**NET1, Neuroepithelial cell-transforming gene 1 protein, Homo sapiens [Q7Z628]**

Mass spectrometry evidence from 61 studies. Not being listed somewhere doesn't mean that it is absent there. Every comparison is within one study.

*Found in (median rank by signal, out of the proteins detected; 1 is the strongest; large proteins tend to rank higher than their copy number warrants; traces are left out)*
hESC-derived organoids: rank 3400 of 7200 (1 study)
NALM-6 cells: rank 4100 of 8100 (1 study)
OVCAR-8 cells: rank 3700 of 6600 (1 study)
lymphoma cell lines: rank 4600 of 9100 (1 study)
Jurkat cells: rank 4800 of 8400 (2 studies, 3800 to 5700)
colorectal cancer organoids: rank 4100 of 6200 (1 study)
HepG2 cells: rank 4800 of 8200 (1 study)
1321N1 cells: rank 5600 of 11000 (1 study)
K562 cells: rank 4900 of 8100 (1 study)
KM12 cells: rank 4600 of 6700 (1 study)
induced pluripotent stem cells: rank 5500 of 9600 (3 studies, 4400 to 6600)
HaCaT cells: rank 5200 of 8400 (1 study)
SNU-C5 cells (Homo sapiens with Escherichia coli): rank 5500 of 9100 (1 study)
SW620 cells: rank 4900 of 7200 (1 study)
NCI-H660 cells: rank 5600 of 9500 (1 study)
embryoid bodies: rank 5700 of 9500 (1 study)
SNU-C5 cells: rank 5200 of 8000 (1 study)
HCT116 cells: rank 6200 of 11000 (1 study)
CD4+ T cells: rank 5300 of 7700 (1 study)
SK-MEL-28 cells: rank 6300 of 11000 (1 study)
Huh7 cells: rank 6400 of 11000 (1 study)
RC-K8 cells: rank 5500 of 7800 (1 study)
HEK293T cells: rank 5900 of 9000 (2 studies, 5600 to 6300)
MDA-MB-468 cells: rank 6600 of 11000 (1 study)
Flp-In T-REx 293 cells: rank 5800 of 8300 (1 study)
D283 Med cells: rank 6300 of 9600 (1 study)
embryonic stem cells: rank 6200 of 9300 (2 studies, 6100 to 6400)
HEK293 cells: rank 6100 of 8900 (3 studies, 3400 to 6700)
LS180 cells: rank 7100 of 11000 (1 study)

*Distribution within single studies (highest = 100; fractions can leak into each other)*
HCC1187 cells 100, HCC70 cells 93, MCF7 cells 81, HCC1954 cells 73, down to SK-BR-3 cells 50
HCC2157 cells 100, HCC1599 cells 94, BT-549 cells 73, MDA-MB-453 cells 65, down to SUM185PE cells 49

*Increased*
ancestral SARS-CoV-2 (7 days) vs UV-inactivated ancestral virus [human Calu-3 lung adenocarcinoma cells]: 1.5× (n=3)
alpha variant SARS-CoV-2 (7 days) vs not infected [human Calu-3 lung adenocarcinoma cells]: 1.8× (n=3)
heat shock vs control [crude chromatin fraction of human HEK293 cells]: 3.4× (n=3)
heat shock followed by recovery vs control [crude chromatin fraction of human HEK293 cells]: 3.6× (n=3)
8 uM Bortezomib (4 h) vs untreated, proliferative cells [human IMR90 lung fibroblasts]: 2.2× (n=4)
large cell carcinoma vs adenocarcinoma [early-stage non-small cell lung cancer tumours]: 1.4× (n=22)
large cell neuroendocrine carcinoma vs adenocarcinoma [early-stage non-small cell lung cancer tumours]: 1.7× (n=10)
long-term estrogen deprivation vs parental regular medium [human MCF7 breast cancer cells]: 8.4× (n=3)
3 nM carfilzomib (16 h) vs DMSO [human OPM2 multiple myeloma cells]: 1.6× (n=3)
PRLX-93936 (500 nM, 10 h) vs DMSO [human PANC-1 pancreatic cancer cells]: 2.2× (n=3)

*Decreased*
gefitinib (24 h) vs untreated, both with control siRNA [human A431 epidermoid carcinoma cells]: 1.5× (n=3)
gefitinib (48 h) vs untreated, both with control siRNA [human A431 epidermoid carcinoma cells]: 1.8× (n=3)
gefitinib (48 h) vs untreated, both with BCL6 siRNA [human A431 epidermoid carcinoma cells]: 1.3× (n=3)
SARS-CoV-2 infection (24 h) vs mock [human Calu-3 cells]: 1.3× (n=3)
embryoid body differentiation vs undifferentiated stem cells [embryoid bodies differentiated from human H9 embryonic stem cells vs human H9 embryonic stem cells]: 1.4× (n=3)
embryoid body differentiation vs undifferentiated stem cells [embryoid bodies differentiated from human HS980 embryonic stem cells vs human HS980 embryonic stem cells]: 1.3× (n=3)
chronic heat stress 39 °C for 4 days vs 37 °C, wild type [human HEK293T cells]: 1.5× (n=3)
chronic heat stress 39 °C for 1 day vs 37 °C, Hsp90β knockout [human HEK293T cells]: 1.8× (n=3)
RSL3 vs vehicle (DMSO) [human HT-1080 fibrosarcoma cells]: 1.4× (n=3)
Ngn2-induced neurons (18 days) vs hiPSCs [human hiPSC-derived Ngn2-induced neurons vs human hiPSCs]: quantified only in hiPSC (n=2)
day 7 of neuronal induction vs undifferentiated iPSCs [human iPSC-derived cells carrying doxycycline-inducible NGN2, cultured feeder-free]: quantified only in iPSC (n=3)
day 14 of neuronal induction vs undifferentiated iPSCs [human iPSC-derived cells carrying doxycycline-inducible NGN2, cultured feeder-free]: quantified only in iPSC (n=3)
day 60 vs day 5 of maturation, wild type [human iPSC-derived cardiomyocytes]: 6.8× (n=3)
iPSC-derived endothelial cells (day 21) vs undifferentiated iPSCs [human iPSC-derived endothelial cells vs human induced pluripotent stem cells]: quantified only in iPSC (n=3)
day 17 of differentiation vs day 0 [human induced pluripotent stem cells differentiated into keratinocytes in culture]: quantified only in Day 0 (n=5)
day 4 of differentiation vs day 0 iPSCs [human Ff-I01 iPSCs differentiated into hepatocyte-like cells in 2D culture]: 2.8× (n=2)
day 7 of differentiation vs day 0 iPSCs [human Ff-I01 iPSCs differentiated into hepatocyte-like cells in 2D culture]: 2.1× (n=3)
day 11 of differentiation vs day 0 iPSCs [human Ff-I01 iPSCs differentiated into hepatocyte-like cells in 2D culture]: 2.4× (n=3)
day 13 of differentiation vs day 0 iPSCs [human Ff-I01 iPSCs differentiated into hepatocyte-like cells in 2D culture]: 2.7× (n=3)
day 21 of differentiation vs day 0 iPSCs [human Ff-I01 iPSCs differentiated into hepatocyte-like cells in 2D culture]: 2.9× (n=3)
25% cell-free amniotic fluid vs none, both with TGFb [human LX2 hepatic stellate cells]: 1.6× (n=3)
palbociclib (24 h) vs DMSO [human MM.1S multiple myeloma cells]: 1.5× (n=2)
doxycycline-induced CDS2 knockout vs DMSO vehicle [human MP41 uveal melanoma cells expressing Cas9 with a doxycycline-inducible CDS2 sgRNA]: 1.5× (n=3)
IFN-γ (48 h) vs no IFN-γ, both with PTP4A1 siRNA [human NCI-H1944 lung adenocarcinoma cells]: 1.4× (n=3)
differentiation for 10 days vs undifferentiated, wild type [human SH-SY5Y neuroblastoma cells]: quantified only in WT undifferentiated (n=3)
hypoxia vs normoxia, both at pH 6.4 [human SW1222 colorectal cancer cells]: 2.1× (n=3)
acidic pH 6.4 vs pH 7.4, both in hypoxia [human SW1222 colorectal cancer cells]: 1.8× (n=3)
prostratin vs untreated [human U1 promonocytic cells latently infected with HIV-1]: 1.8× (n=3)
DON vs untreated [human U1 promonocytic cells latently infected with HIV-1]: 1.3× (n=3)
DON plus prostratin vs untreated [human U1 promonocytic cells latently infected with HIV-1]: 1.6× (n=3)
prostratin vs untreated [human U937 promonocytic cells]: 1.6× (n=3)
DON plus prostratin vs untreated [human U937 promonocytic cells]: 1.6× (n=3)

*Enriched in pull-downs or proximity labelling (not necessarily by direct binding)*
FLAG-SCRIB pull-down vs control pull-down [anti-FLAG pull-downs from human HEK293T cells]: quantified only in SCRIB bait (n=9)
organic solvent extraction followed by Ti4+-IMAC capture vs total cell lysate [human 293T cells]: quantified only in Ti4+-IMAC capture (n=3)
FLAG-USP19 pull-down vs FLAG-MXRA8 pull-down [anti-FLAG pull-downs from human HEK293T cells]: 2.7× (n=4)
AS25 monobody pull-down vs HA4 Y87A control monobody pull-down [streptavidin pull-downs with biotinylated monobodies from human K562 cell lysate]: quantified only in AS25 (n=3)

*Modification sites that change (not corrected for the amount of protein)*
S106 phosphorylation (Q7Z628): LB-100 (4 µM, 12 h) vs untreated [human SW-480 colorectal adenocarcinoma cells]: 1.8× higher (n=4)
S122 phosphorylation (Q7Z628): 10% serum (10 min) vs untreated [human BT-474 cells]: 5.3× lower (n=4)
S122 phosphorylation (Q7Z628): DYRK1B-SFB overexpression (doxycycline, 36 h) vs DYRK1B control line [human RPE1 epithelial cells]: 1.8× lower (n=2)
S131 phosphorylation (Q7Z628): MRTX1257 (24 h) vs DMSO [human NCI-H358 lung cancer cells]: 1.6× lower (n=4)
S131 phosphorylation (Q7Z628): 8 days vs 0 min of differentiation [human pluripotent stem cells differentiating into cerebral organoids]: 1.4× lower (n=4)
S153 phosphorylation (Q7Z628): 10% serum (10 min) vs untreated [human DLD-1 cells]: 3.8× higher (n=4)
S21 phosphorylation (Q7Z628): 10% serum (10 min) vs untreated [human BT-474 cells]: 2.5× higher (n=4)
S21 phosphorylation (Q7Z628): 10% serum (10 min) vs untreated [human DLD-1 cells]: 1.9× higher (n=4)
S21 phosphorylation (Q7Z628): okadaic acid vs untreated [human retinal pigment epithelial cells]: 1.3× lower (n=3)
S21 phosphorylation (Q7Z628): 4 days vs 0 min of differentiation [human pluripotent stem cells differentiating into cerebral organoids]: 1.4× lower (n=4)
S21 phosphorylation (Q7Z628): 8 days vs 0 min of differentiation [human pluripotent stem cells differentiating into cerebral organoids]: 1.6× lower (n=4)
S539 phosphorylation (Q7Z628): 30 min anti-IgM stimulation vs unstimulated, both with DMSO solvent [human BL-2 Burkitt lymphoma cells]: 2.8× higher (n=2)
S539 phosphorylation (Q7Z628): 10% serum (10 min) vs untreated [human BT-474 cells]: 1.9× higher (n=4)
S539 phosphorylation (Q7Z628): 10% serum (10 min) vs untreated [human DLD-1 cells]: 5.5× higher (n=4)
S539 phosphorylation (Q7Z628): 10% serum (10 min) vs untreated [human HaCaT cells]: 3.8× higher (n=4)
S539 phosphorylation (Q7Z628): 10% serum (10 min) vs untreated [human MIA PaCa-2 cells]: 120× higher (n=4)
T119 phosphorylation (Q7Z628): 10% serum (10 min) vs untreated [human BT-474 cells]: 6.5× lower (n=4)